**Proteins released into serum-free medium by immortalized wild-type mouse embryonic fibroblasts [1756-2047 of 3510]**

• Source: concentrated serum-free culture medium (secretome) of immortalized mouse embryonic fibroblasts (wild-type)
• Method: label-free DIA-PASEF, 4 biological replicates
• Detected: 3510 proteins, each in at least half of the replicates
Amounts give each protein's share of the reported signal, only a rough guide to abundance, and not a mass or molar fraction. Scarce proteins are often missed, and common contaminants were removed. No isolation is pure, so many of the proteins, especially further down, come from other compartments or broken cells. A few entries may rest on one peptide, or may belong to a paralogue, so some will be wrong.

1756. Ppp1r14b – Protein phosphatase 1 regulatory subunit 14B — 43 ppm, known location: cytoplasm
1757. Gfpt1 – Glutamine--fructose-6-phosphate aminotransferase [isomerizing] 1 — 43 ppm
1758. Ccn5 – CCN family member 5 — 43 ppm, known location: secreted
1759. Hpf1 – Histone PARylation factor 1 — 43 ppm, known location: chromosome and nucleus
1760. Snx18 – Sorting nexin-18 — 43 ppm, known location: endomembrane system and endosome membrane
1761. Rab14 – Ras-related protein Rab-14 — 43 ppm, known location: recycling endosome and early endosome membrane
1762. Glipr2 – Golgi-associated plant pathogenesis-related protein 1 — 43 ppm, known location: Golgi
1763. Rbbp9 – Serine hydrolase RBBP9 — 43 ppm
1764. Ranbp3 – Ran-binding protein 3 — 43 ppm, known location: cytoplasm and nucleus
1765. Nup37 – Nucleoporin Nup37 — 43 ppm, known location: chromosome and centromere
1766. Nudt14 – Uridine diphosphate glucose pyrophosphatase NUDT14 — 43 ppm, known location: cytoplasm
1767. Polr2e – DNA-directed RNA polymerases I, II, and III subunit RPABC1 — 43 ppm, known location: nucleus and nucleolus
1768. Prpf8 – Pre-mRNA-processing-splicing factor 8 — 43 ppm, known location: nucleus
1769. Svil – Supervillin — 43 ppm, known location: cell membrane and cytoplasm
1770. Abce1 – ATP-binding cassette sub-family E member 1 — 42 ppm, known location: cytoplasm and mitochondrion
1771. Siae – Sialate O-acetylesterase — 42 ppm, known location: lysosome and cytoplasm
1772. Ephb2 – Ephrin type-B receptor 2 — 42 ppm, known location: cell membrane and cell projection
1773. Rtcb – RNA-splicing ligase RtcB homolog — 42 ppm, known location: nucleus and cytoplasm
1774. Nxn – Nucleoredoxin — 42 ppm, known location: cytoplasm and cytosol
1775. Efemp1 – EGF-containing fibulin-like extracellular matrix protein 1 — 42 ppm, known location: secreted and extracellular space
1776. Qtrt1 – Queuine tRNA-ribosyltransferase catalytic subunit 1 — 42 ppm, known location: cytoplasm and mitochondrion
1777. Glg1 – Golgi apparatus protein 1 — 42 ppm, known location: cell membrane and Golgi
1778. STRN3 – Striatin-3 — 42 ppm, known location: cytoplasm and membrane
1779. Smc3 – Structural maintenance of chromosomes protein 3 — 42 ppm, known location: nucleus and chromosome
1780. Acy1 – Aminoacylase-1 — 42 ppm, known location: cytoplasm
1781. Paics – Bifunctional phosphoribosylaminoimidazole carboxylase/phosphoribosylaminoimidazole succinocarboxamide synthetase — 42 ppm
1782. Nt5dc1 – 5'-nucleotidase domain-containing protein 1 — 42 ppm
1783. Ppm1a – Protein phosphatase 1A — 42 ppm, known location: nucleus and cytoplasm
1784. Sqstm1 – Sequestosome-1 — 42 ppm, known location: cytoplasmic vesicle and autophagosome
1785. Impa2 – Inositol monophosphatase 2 — 42 ppm, known location: cytoplasm
1786. Mmp3 – Stromelysin-1 — 42 ppm, known location: secreted and extracellular space
1787. Htatsf1 – 17S U2 SnRNP complex component HTATSF1 — 42 ppm, known location: nucleus and chromosome
1788. Alad – Delta-aminolevulinic acid dehydratase — 42 ppm, known location: cytoplasm and cytosol
1789. Mapk9 – Mitogen-activated protein kinase 9 — 42 ppm, known location: cytoplasm and nucleus
1790. Pitrm1 – Presequence protease, mitochondrial — 42 ppm, known location: mitochondrion
1791. Cdk4 – Cyclin-dependent kinase 4 — 42 ppm, known location: cytoplasm and nucleus
1792. Cryab – Alpha-crystallin B chain — 42 ppm, known location: cytoplasm and cytosol
1793. Lgalsl – Galectin-related protein — 42 ppm
1794. Snx27 – Sorting nexin-27 — 42 ppm, known location: early endosome membrane and cytoplasm
1795. AGO2 – Protein argonaute-2 — 42 ppm, known location: cytoplasm and p-body
1796. Stat5b – Signal transducer and activator of transcription 5B — 42 ppm, known location: cytoplasm and nucleus
1797. Dync1li1 – Cytoplasmic dynein 1 light intermediate chain 1 — 42 ppm, known location: cytoplasm and chromosome
1798. Akt1 – RAC-alpha serine/threonine-protein kinase — 41 ppm, known location: cytoplasm and nucleus
1799. Fat4 – Protocadherin Fat 4 — 41 ppm, known location: membrane
1800. Swap70 – Switch-associated protein 70 — 41 ppm, known location: cytoplasm and cell membrane
1801. VEGFA – Vascular endothelial growth factor A — 41 ppm, known location: secreted
1802. Eno2 – Gamma-enolase — 41 ppm, known location: cytoplasm and cell membrane
1803. Dnm1l – Dynamin-1-like protein — 41 ppm, known location: cytoplasm and cytosol
1804. Pcbd2 – Pterin-4-alpha-carbinolamine dehydratase 2 — 41 ppm
1805. Lama2 – Laminin subunit alpha-2 — 41 ppm, known location: secreted and extracellular space
1806. POLR2H – DNA-directed RNA polymerases I, II, and III subunit RPABC3 — 41 ppm, known location: nucleus and nucleolus
1807. Cmc1 – COX assembly mitochondrial protein homolog — 41 ppm, known location: mitochondrion
1808. Slc1a5 – Neutral amino acid transporter B(0) — 41 ppm, known location: cell membrane and melanosome
1809. Mapk3 – Mitogen-activated protein kinase 3 — 41 ppm, known location: cytoplasm and nucleus
1810. Ppp1cb – Serine/threonine-protein phosphatase PP1-beta catalytic subunit — 41 ppm, known location: cytoplasm and nucleus
1811. Aip – AH receptor-interacting protein — 41 ppm, known location: cytoplasm
1812. Rsl1d1 – Ribosomal L1 domain-containing protein 1 — 41 ppm, known location: nucleus and nucleolus
1813. Dbnl – Drebrin-like protein — 41 ppm, known location: cytoplasm and cytoskeleton
1814. Nt5c2 – Cytosolic purine 5'-nucleotidase — 41 ppm, known location: cytoplasm and cytosol
1815. Fam98b – Protein FAM98B — 41 ppm, known location: nucleus and cytoplasm
1816. Amy1 – Alpha-amylase 1 — 41 ppm, known location: secreted
1817. Ndufa4 – Cytochrome c oxidase subunit NDUFA4 — 41 ppm, known location: mitochondrion
1818. Lnpep – Leucyl-cystinyl aminopeptidase — 41 ppm, known location: cell membrane and endomembrane system
1819. Slc12a2 – Solute carrier family 12 member 2 — 40 ppm, known location: basolateral cell membrane
1820. Napa – Alpha-soluble NSF attachment protein — 40 ppm, known location: cell membrane
1821. Wdr54 – WD repeat-containing protein 54 — 40 ppm, known location: vesicle and cytoplasm
1822. Igf2r – Cation-independent mannose-6-phosphate receptor — 40 ppm, known location: Golgi and endosome membrane
1823. Bin1 – Myc box-dependent-interacting protein 1 — 40 ppm, known location: nucleus and cytoplasm
1824. Dcun1d1 – DCN1-like protein 1 — 40 ppm, known location: nucleus and cytoplasm
1825. Ube2t – Ubiquitin-conjugating enzyme E2 T — 40 ppm, known location: nucleus
1826. Puf60 – Poly(U)-binding-splicing factor PUF60 — 40 ppm, known location: nucleus
1827. Dr1 – Protein Dr1 — 40 ppm, known location: nucleus
1828. Ppp6c – Serine/threonine-protein phosphatase 6 catalytic subunit — 40 ppm, known location: mitochondrion and cytoplasm
1829. Hcfc1 – Host cell factor 1 — 40 ppm, known location: nucleus and cytoplasm
1830. Hat1 – Histone acetyltransferase type B catalytic subunit — 40 ppm, known location: nucleus and mitochondrion
1831. Ap3b1 – AP-3 complex subunit beta-1 — 40 ppm, known location: cytoplasmic vesicle and clathrin-coated vesicle membrane
1832. Cdon – Cell adhesion molecule-related/down-regulated by oncogenes — 40 ppm, known location: cell membrane
1833. Npdc1 – Neural proliferation differentiation and control protein 1 — 40 ppm, known location: membrane
1834. Pld3 – 5'-3' exonuclease PLD3 — 40 ppm, known location: endoplasmic reticulum and lysosome
1835. Bcar1 – Breast cancer anti-estrogen resistance protein 1 — 40 ppm, known location: cell junction and focal adhesion
1836. Serpinb8 – Serpin B8 — 40 ppm, known location: cytoplasm
1837. Kif2a – Kinesin-like protein KIF2A — 40 ppm, known location: cytoplasm and cytoskeleton
1838. Cd2ap – CD2-associated protein — 40 ppm, known location: cytoplasm and cytoskeleton
1839. Ankfy1 – Rabankyrin-5 — 40 ppm, known location: cytoplasm and endosome membrane
1840. RRAGA – Ras-related GTP-binding protein A — 40 ppm, known location: cytoplasm and nucleus
1841. Pter – N-acetyltaurine hydrolase — 39 ppm, known location: cytoplasm and cytosol
1842. Cxcl10 – C-X-C motif chemokine 10 — 39 ppm, known location: secreted
1843. Ranbp9 – Ran-binding protein 9 — 39 ppm, known location: cytoplasm and cell membrane
1844. Capn1 – Calpain-1 catalytic subunit — 39 ppm, known location: cytoplasm and cell membrane
1845. Hgh1 – Protein HGH1 homolog — 39 ppm
1846. Eml4 – Echinoderm microtubule-associated protein-like 4 — 39 ppm, known location: cytoplasm and cytoskeleton
1847. Afdn – Afadin — 39 ppm, known location: cell junction and adherens junction
1848. Gclc – Glutamate--cysteine ligase catalytic subunit — 39 ppm
1849. Eea1 – Early endosome antigen 1 — 39 ppm, known location: cytoplasm and early endosome membrane
1850. Crlf1 – Cytokine receptor-like factor 1 — 39 ppm, known location: secreted
1851. Rab5a – Ras-related protein Rab-5A — 39 ppm, known location: cell membrane and early endosome membrane
1852. Ubxn1 – UBX domain-containing protein 1 — 39 ppm, known location: cytoplasm
1853. Pla2g7 – Platelet-activating factor acetylhydrolase — 39 ppm, known location: secreted and extracellular space
1854. Twf2 – Twinfilin-2 — 39 ppm, known location: cytoplasm and cytoskeleton
1855. Lect2 – Leukocyte cell-derived chemotaxin-2 — 39 ppm, known location: secreted
1856. Thg1l – Probable tRNA(His) guanylyltransferase — 39 ppm, known location: cytoplasm and mitochondrion
1857. Zc3hav1 – Zinc finger CCCH-type antiviral protein 1 — 39 ppm, known location: cytoplasm and nucleus
1858. Tspan6 – Tetraspanin-6 — 39 ppm, known location: membrane
1859. Hmox1 – Heme oxygenase 1 — 39 ppm, known location: endoplasmic reticulum
1860. Nbl1 – Neuroblastoma suppressor of tumorigenicity 1 — 38 ppm, known location: secreted
1861. Hibadh – 3-hydroxyisobutyrate dehydrogenase, mitochondrial — 38 ppm, known location: mitochondrion
1862. Fubp1 – Far upstream element-binding protein 1 — 38 ppm, known location: nucleus
1863. ATP6V1F – V-type proton ATPase subunit F — 38 ppm, known location: cytoplasmic vesicle and secretory vesicle
1864. Ppp1r21 – Protein phosphatase 1 regulatory subunit 21 — 38 ppm, known location: early endosome
1865. Gpx7 – Glutathione peroxidase 7 — 38 ppm, known location: secreted
1866. Dohh – Deoxyhypusine hydroxylase — 38 ppm
1867. Pdcl – Phosducin-like protein — 38 ppm, known location: cell projection and cilium
1868. Klhdc4 – Kelch domain-containing protein 4 — 38 ppm
1869. Wdr82 – WD repeat-containing protein 82 — 38 ppm, known location: nucleus and chromosome
1870. Erc1 – ELKS/Rab6-interacting/CAST family member 1 — 38 ppm, known location: cytoplasm and cytoskeleton
1871. Cdc5l – Cell division cycle 5-like protein — 38 ppm, known location: nucleus and cytoplasm
1872. Nle1 – Notchless protein homolog 1 — 38 ppm, known location: nucleus and nucleolus
1873. Snrpb2 – U2 small nuclear ribonucleoprotein B'' — 38 ppm, known location: nucleus
1874. Fam3a – Protein FAM3A — 38 ppm, known location: secreted
1875. Nfyb – Nuclear transcription factor Y subunit beta — 38 ppm, known location: nucleus
1876. Ggta1 – N-acetyllactosaminide alpha-1,3-galactosyltransferase — 38 ppm, known location: Golgi
1877. Mcfd2 – Multiple coagulation factor deficiency protein 2 homolog — 38 ppm, known location: endoplasmic reticulum and Golgi
1878. Dkk3 – Dickkopf-related protein 3 — 38 ppm, known location: secreted
1879. Psmb8 – Proteasome subunit beta type-8 — 38 ppm, known location: cytoplasm and nucleus
1880. Pde6d – Retinal rod rhodopsin-sensitive cGMP 3',5'-cyclic phosphodiesterase subunit delta — 38 ppm, known location: cytoplasm and cytosol
1881. Lman2 – Vesicular integral-membrane protein VIP36 — 38 ppm, known location: Golgi
1882. Lrrfip1 – Leucine-rich repeat flightless-interacting protein 1 — 38 ppm, known location: nucleus and cytoplasm
1883. Stub1 – E3 ubiquitin-protein ligase CHIP — 38 ppm, known location: cytoplasm and nucleus
1884. Dlg1 – Disks large homolog 1 — 38 ppm, known location: cell membrane and basolateral cell membrane
1885. Ssbp1 – Single-stranded DNA-binding protein, mitochondrial — 38 ppm, known location: mitochondrion
1886. Arfgap3 – ADP-ribosylation factor GTPase-activating protein 3 — 38 ppm, known location: cytoplasm and Golgi
1887. Galm – Galactose mutarotase — 38 ppm, known location: cytoplasm
1888. Fam20c – Extracellular serine/threonine protein kinase FAM20C — 37 ppm, known location: Golgi and secreted
1889. Exosc9 – Exosome complex component RRP45 — 37 ppm, known location: cytoplasm and nucleus
1890. Tial1 – Nucleolysin TIAR — 37 ppm, known location: nucleus and cytoplasm
1891. Tjp1 – Tight junction protein 1 — 37 ppm, known location: cell membrane and cell junction
1892. Rab6a – Ras-related protein Rab-6A — 37 ppm, known location: Golgi and cytoplasmic vesicle
1893. Bdnf – Neurotrophic factor BDNF precursor form — 37 ppm, known location: secreted
1894. GYS1 – Glycogen [starch] synthase, muscle — 37 ppm
1895. Usp4 – Ubiquitin carboxyl-terminal hydrolase 4 — 37 ppm, known location: cytoplasm and nucleus
1896. SNRNP40 – U5 small nuclear ribonucleoprotein 40 kDa protein — 37 ppm, known location: nucleus
1897. SMARCA4 – SWI/SNF-related matrix-associated actin-dependent regulator of chromatin subfamily A member 4 — 37 ppm, known location: nucleus
1898. Drg1 – Developmentally-regulated GTP-binding protein 1 — 37 ppm, known location: nucleus and cytoplasm
1899. Hdac2 – Histone deacetylase 2 — 37 ppm, known location: nucleus and cytoplasm
1900. Mmp9 – Matrix metalloproteinase-9 — 37 ppm, known location: secreted and extracellular space
1901. Rnaseh2c – Ribonuclease H2 subunit C — 37 ppm, found in 3 of 4, known location: nucleus
1902. Nrg1 – Pro-neuregulin-1, membrane-bound isoform — 37 ppm, known location: cell membrane and secreted
1903. SMAP – Small acidic protein — 37 ppm
1904. Ykt6 – Synaptobrevin homolog YKT6 — 37 ppm, known location: cytoplasm and cytosol
1905. Nfyc – Nuclear transcription factor Y subunit gamma — 37 ppm, known location: nucleus
1906. POMP – Proteasome maturation protein — 37 ppm, known location: cytoplasm and cytosol
1907. Pwp1 – Periodic tryptophan protein 1 homolog — 37 ppm, known location: nucleus and nucleolus
1908. Pum3 – Pumilio homolog 3 — 37 ppm, known location: nucleus and nucleolus
1909. Clpp – ATP-dependent Clp protease proteolytic subunit, mitochondrial — 36 ppm, known location: mitochondrion
1910. Obsl1 – Obscurin-like protein 1 — 36 ppm, known location: cytoplasm and perinuclear region
1911. Stk24 – Serine/threonine-protein kinase 24 — 36 ppm, known location: cytoplasm and nucleus
1912. Stambpl1 – AMSH-like protease — 36 ppm
1913. Ap3d1 – AP-3 complex subunit delta-1 — 36 ppm, known location: cytoplasm and Golgi
1914. Smyd5 – Protein-lysine N-trimethyltransferase SMYD5 — 36 ppm, known location: cytoplasm
1915. Jag1/Jag2 – Protein jagged-1 — 36 ppm, known location: membrane and cell membrane
1916. Malt1 – Mucosa-associated lymphoid tissue lymphoma translocation protein 1 homolog — 36 ppm, known location: cytoplasm and perinuclear region
1917. Fam107b – Protein FAM107B — 36 ppm
1918. Dlgap4 – Disks large-associated protein 4 — 36 ppm, known location: membrane
1919. Xpo7 – Exportin-7 — 36 ppm, known location: cytoplasm and nucleus
1920. Ap1s1 – AP-1 complex subunit sigma-1A — 36 ppm, known location: Golgi and cytoplasmic vesicle membrane
1921. Suox – Sulfite oxidase, mitochondrial — 36 ppm, known location: mitochondrion
1922. Cirbp – Cold-inducible RNA-binding protein — 36 ppm, known location: nucleus and nucleoplasm
1923. Rab1b – Ras-related protein Rab-1B — 36 ppm, known location: cytoplasm and membrane
1924. Bmp6 – Bone morphogenetic protein 6 — 36 ppm, known location: secreted
1925. Mlkl – Mixed lineage kinase domain-like protein — 36 ppm, known location: cytoplasm and cell membrane
1926. Hgfac – Hepatocyte growth factor activator serine protease — 36 ppm, known location: secreted
1927. Nop56 – Nucleolar protein 56 — 36 ppm, known location: nucleus and nucleolus
1928. Ang – Angiogenin — 36 ppm, known location: secreted and nucleus
1929. Specc1l – Cytospin-A — 36 ppm, known location: cytoplasm and cytoskeleton
1930. Stc2 – Stanniocalcin-2 — 36 ppm, known location: secreted
1931. Isoc1 – Isochorismatase domain-containing protein 1 — 36 ppm
1932. Cstf1 – Cleavage stimulation factor subunit 1 — 36 ppm, known location: nucleus
1933. Atp6v1c1 – V-type proton ATPase subunit C 1 — 36 ppm, known location: cytoplasmic vesicle and secretory vesicle
1934. Cbr3 – Carbonyl reductase [NADPH] 3 — 36 ppm, known location: cytoplasm
1935. Dek – Protein DEK — 36 ppm, known location: nucleus
1936. Adamtsl4 – ADAMTS-like protein 4 — 36 ppm, known location: secreted and extracellular space
1937. Osbp2 – Oxysterol-binding protein 2 — 36 ppm, known location: membrane and cytoplasmic vesicle
1938. RPL37 – Large ribosomal subunit protein eL37 — 35 ppm, known location: cytoplasm
1939. Ube2r2 – Ubiquitin-conjugating enzyme E2 R2 — 35 ppm
1940. Rrm1 – Ribonucleoside-diphosphate reductase large subunit — 35 ppm, known location: cytoplasm
1941. Sort1 – Sortilin — 35 ppm, known location: Golgi and endosome membrane
1942. Sra1 – Steroid receptor RNA activator 1 — 35 ppm, known location: nucleus and cytoplasm
1943. Edc4 – Enhancer of mRNA-decapping protein 4 — 35 ppm, known location: cytoplasm and p-body
1944. Fam136a – Protein FAM136A — 35 ppm
1945. Tgfb3 – Transforming growth factor beta-3 proprotein — 35 ppm, known location: secreted and extracellular space
1946. Pfkl – ATP-dependent 6-phosphofructokinase, liver type — 35 ppm, known location: cytoplasm
1947. Nisch – Nischarin — 35 ppm, known location: cell membrane and cytoplasm
1948. Gna11 – Guanine nucleotide-binding protein subunit alpha-11 — 35 ppm, known location: cell membrane and cytoplasm
1949. Lrrfip2 – Leucine-rich repeat flightless-interacting protein 2 — 35 ppm
1950. Gnai3 – Guanine nucleotide-binding protein G(i) subunit alpha-3 — 35 ppm, known location: cytoplasm and cell membrane
1951. Hibch – 3-hydroxyisobutyryl-CoA hydrolase, mitochondrial — 35 ppm, known location: mitochondrion
1952. Lzic – Protein LZIC — 35 ppm
1953. Nradd – Death domain-containing membrane protein NRADD — 35 ppm, known location: cell membrane and nucleus
1954. Ntn1 – Netrin-1 — 35 ppm, known location: secreted and cytoplasm
1955. Asah2 – Neutral ceramidase — 35 ppm, known location: cell membrane and membrane raft
1956. Lemd2 – LEM domain-containing protein 2 — 35 ppm, known location: nucleus and cytoplasm
1957. Wdr6 – tRNA (34-2'-O)-methyltransferase regulator WDR6 — 35 ppm, known location: cytoplasm
1958. Colgalt1 – Procollagen galactosyltransferase 1 — 35 ppm, known location: endoplasmic reticulum
1959. Gsdma2/Gsdma3/Gsdma – Gasdermin-A2 — 35 ppm, known location: cytoplasm and perinuclear region
1960. Ctnnbl1 – Beta-catenin-like protein 1 — 34 ppm, known location: nucleus
1961. Ccdc9 – Coiled-coil domain-containing protein 9 — 34 ppm
1962. Adissp – Adipose-secreted signaling protein — 34 ppm, known location: secreted
1963. Ube3a – Ubiquitin-protein ligase E3A — 34 ppm, known location: cytoplasm and nucleus
1964. Gng12 – Guanine nucleotide-binding protein G(I)/G(S)/G(O) subunit gamma-12 — 34 ppm, known location: cell membrane
1965. Papss2 – Bifunctional 3'-phosphoadenosine 5'-phosphosulfate synthase 2 — 34 ppm
1966. Yap1 – Transcriptional coactivator YAP1 — 34 ppm, known location: cytoplasm and nucleus
1967. MIEN1 – Migration and invasion enhancer 1 — 34 ppm, known location: cytoplasm and cytosol
1968. Cpped1 – Serine/threonine-protein phosphatase CPPED1 — 34 ppm, known location: cytoplasm
1969. Oxsr1 – Serine/threonine-protein kinase OSR1 — 34 ppm, known location: cytoplasm
1970. LAMTOR4 – Ragulator complex protein LAMTOR4 — 34 ppm, known location: lysosome
1971. Mocs2 – Molybdopterin synthase sulfur carrier subunit — 34 ppm, known location: cytoplasm and cytosol
1972. Gins4 – DNA replication complex GINS protein SLD5 — 34 ppm, known location: nucleus and chromosome
1973. Ppp1r12b – Protein phosphatase 1 regulatory subunit 12B — 34 ppm, known location: cytoplasm and cytoskeleton
1974. Cpne3 – Copine-3 — 34 ppm, known location: nucleus and cytoplasm
1975. Oxr1 – Oxidation resistance protein 1 — 34 ppm, known location: mitochondrion and nucleus
1976. Gbe1 – 1,4-alpha-glucan-branching enzyme — 34 ppm
1977. Appl1 – DCC-interacting protein 13-alpha — 34 ppm, known location: early endosome membrane and nucleus
1978. Ube2g2 – Ubiquitin-conjugating enzyme E2 G2 — 34 ppm, known location: endoplasmic reticulum and lipid droplet
1979. Nhlrc3 – NHL repeat-containing protein 3 — 34 ppm
1980. Ogdh – 2-oxoglutarate dehydrogenase complex component E1 — 34 ppm, known location: mitochondrion and nucleus
1981. Hmga2 – High mobility group protein HMGI-C — 34 ppm, known location: nucleus
1982. Bcl2l13 – Bcl-2-like protein 13 — 34 ppm, known location: mitochondrion
1983. Ppm1b – Protein phosphatase 1B — 34 ppm, known location: cytoplasm and cytosol
1984. Kiaa0319l – Dyslexia-associated protein KIAA0319-like protein — 34 ppm, known location: cytoplasmic granule membrane and Golgi
1985. Usp15 – Ubiquitin carboxyl-terminal hydrolase 15 — 34 ppm, known location: cytoplasm and nucleus
1986. Kpna6 – Importin subunit alpha-7 — 34 ppm, known location: cytoplasm
1987. MINDY1 – Ubiquitin carboxyl-terminal hydrolase MINDY-1 — 34 ppm
1988. Tkfc – Triokinase/FMN cyclase — 34 ppm
1989. Abr – Active breakpoint cluster region-related protein — 34 ppm, known location: cell projection and dendritic spine
1990. Recql5 – ATP-dependent DNA helicase Q5 — 34 ppm, known location: nucleus and nucleoplasm
1991. Lztfl1 – Leucine zipper transcription factor-like protein 1 — 34 ppm, known location: cytoplasm
1992. Ppp4r2 – Serine/threonine-protein phosphatase 4 regulatory subunit 2 — 34 ppm, known location: cytoplasm and cytoskeleton
1993. Eps15l1 – Epidermal growth factor receptor substrate 15-like 1 — 34 ppm, known location: cell membrane and nucleus
1994. NDUFAB1 – Acyl carrier protein, mitochondrial — 33 ppm, known location: mitochondrion
1995. Cth – Cystathionine gamma-lyase — 33 ppm, known location: cytoplasm
1996. Ttyh3 – Protein tweety homolog 3 — 33 ppm, known location: cell membrane
1997. Ccdc22 – Coiled-coil domain-containing protein 22 — 33 ppm, known location: endosome and cytoplasm
1998. LIMD2 – LIM domain-containing protein 2 — 33 ppm, known location: cytoplasm and nucleus
1999. Inhbb – Inhibin beta B chain — 33 ppm, known location: secreted
2000. Apbb1ip – Amyloid beta A4 precursor protein-binding family B member 1-interacting protein — 33 ppm, known location: cell membrane and cell projection
2001. Dera – Deoxyribose-phosphate aldolase — 33 ppm, known location: cytoplasm and cytoplasmic granule
2002. Chst12 – Carbohydrate sulfotransferase 12 — 33 ppm, known location: Golgi
2003. TRAPPC2 – Trafficking protein particle complex subunit 2 — 33 ppm, known location: cytoplasm and perinuclear region
2004. Atxn2 – Ataxin-2 — 33 ppm, known location: cytoplasm
2005. Cln5 – Bis(monoacylglycero)phosphate synthase CLN5 — 33 ppm, known location: lysosome and membrane
2006. Spag9 – C-Jun-amino-terminal kinase-interacting protein 4 — 33 ppm, known location: cytoplasm and perinuclear region
2007. Arhgef7 – Rho guanine nucleotide exchange factor 7 — 33 ppm, known location: cell junction and focal adhesion
2008. Dnajc3 – DnaJ homolog subfamily C member 3 — 33 ppm, known location: endoplasmic reticulum
2009. Exosc7 – Exosome complex exonuclease RRP42 — 33 ppm, known location: nucleus and nucleolus
2010. LUC7L3 – Luc7-like protein 3 — 33 ppm, known location: nucleus
2011. Ranbp2 – E3 SUMO-protein ligase RanBP2 — 33 ppm, known location: nucleus and nuclear pore complex
2012. SMC1A – Structural maintenance of chromosomes protein 1A — 33 ppm, known location: nucleus and chromosome
2013. Pdgfrb – Platelet-derived growth factor receptor beta — 33 ppm, known location: cell membrane and cytoplasmic vesicle
2014. Ildr2 – Immunoglobulin-like domain-containing receptor 2 — 33 ppm, known location: endoplasmic reticulum and cell junction
2015. Acot1/Acot2 – Acyl-coenzyme A thioesterase 1 — 33 ppm, known location: cytoplasm and cytosol
2016. Sh3pxd2b – SH3 and PX domain-containing protein 2B — 33 ppm, known location: cytoplasm and cell projection
2017. Pef1 – Peflin — 33 ppm, known location: cytoplasm and endoplasmic reticulum
2018. Esyt1 – Extended synaptotagmin-1 — 33 ppm, known location: endoplasmic reticulum and cell membrane
2019. Fdx1 – Adrenodoxin, mitochondrial — 33 ppm, known location: mitochondrion
2020. Arih2 – E3 ubiquitin-protein ligase ARIH2 — 33 ppm, known location: nucleus and cytoplasm
2021. Ppp4r3a – Serine/threonine-protein phosphatase 4 regulatory subunit 3A — 33 ppm, known location: cytoplasm and cytoskeleton
2022. Nek9 – Serine/threonine-protein kinase Nek9 — 33 ppm, known location: cytoplasm and nucleus
2023. Ppat – Amidophosphoribosyltransferase — 33 ppm
2024. Ndrg1 – Protein NDRG1 — 33 ppm, known location: cytoplasm and cytosol
2025. Ccbe1 – Collagen and calcium-binding EGF domain-containing protein 1 — 33 ppm, known location: secreted
2026. Ppcs – Phosphopantothenate--cysteine ligase — 33 ppm
2027. Jam3 – Junctional adhesion molecule C — 32 ppm, known location: cell membrane and cell junction
2028. Rabggta – Geranylgeranyl transferase type-2 subunit alpha — 32 ppm
2029. ATP6V1E1 – V-type proton ATPase subunit E 1 — 32 ppm, known location: apical cell membrane and cytoplasmic vesicle
2030. Arpin – Arpin — 32 ppm, known location: cell projection and lamellipodium
2031. Canx – Calnexin — 32 ppm, known location: endoplasmic reticulum and mitochondrion
2032. Ppp1r11 – E3 ubiquitin-protein ligase PPP1R11 — 32 ppm
2033. Sdha – Succinate dehydrogenase [ubiquinone] flavoprotein subunit, mitochondrial — 32 ppm, known location: mitochondrion
2034. Atp6v1h – V-type proton ATPase subunit H — 32 ppm, known location: cytoplasmic vesicle and clathrin-coated vesicle membrane
2035. Rabep2 – Rab GTPase-binding effector protein 2 — 32 ppm, known location: cytoplasm and early endosome
2036. Aldh9a1 – 4-trimethylaminobutyraldehyde dehydrogenase — 32 ppm, known location: cytoplasm and cytosol
2037. Gamt – Guanidinoacetate N-methyltransferase — 32 ppm, found in 3 of 4, known location: cell projection and microvillus
2038. Heatr3 – HEAT repeat-containing protein 3 — 32 ppm
2039. Carm1 – Histone-arginine methyltransferase CARM1 — 32 ppm, known location: nucleus and cytoplasm
2040. Rrbp1 – Ribosome-binding protein 1 — 32 ppm, known location: endoplasmic reticulum
2041. Naa20 – N-alpha-acetyltransferase 20 — 32 ppm, known location: cytoplasm and nucleus
2042. Adh7 – All-trans-retinol dehydrogenase [NAD(+)] ADH7 — 32 ppm, known location: cytoplasm
2043. Wnk1 – Serine/threonine-protein kinase WNK1 — 32 ppm, known location: cytoplasm and nucleus
2044. GLTP – Glycolipid transfer protein — 32 ppm, known location: cytoplasm
2045. Plau – Urokinase-type plasminogen activator — 32 ppm, known location: secreted
2046. Chchd4 – Mitochondrial intermembrane space import and assembly protein 40 — 32 ppm, known location: mitochondrion
2047. Mcmbp – Mini-chromosome maintenance complex-binding protein — 32 ppm, known location: nucleus